## Sus scrofa SMPD1 Sphingomyelin phosphodiesterase [F1RMN6]

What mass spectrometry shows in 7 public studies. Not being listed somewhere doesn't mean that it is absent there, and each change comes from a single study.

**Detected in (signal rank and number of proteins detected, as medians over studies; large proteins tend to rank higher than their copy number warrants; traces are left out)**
* blood plasma; #340 of 1000 (1 study)
* pituitary gland; #2000 of 6400 (1 study)
* liver; #2400 of 5600 (1 study)
* granulosa cells; #2100 of 3100 (1 study)
* pancreas; #3700 of 6000 (1 study)
* pancreatic ductal organoids; #4500 of 8300 (1 study)

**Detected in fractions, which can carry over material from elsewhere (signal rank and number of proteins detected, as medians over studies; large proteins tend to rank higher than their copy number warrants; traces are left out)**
* blood plasma, depleted of abundant proteins; #190 of 1100 (1 study)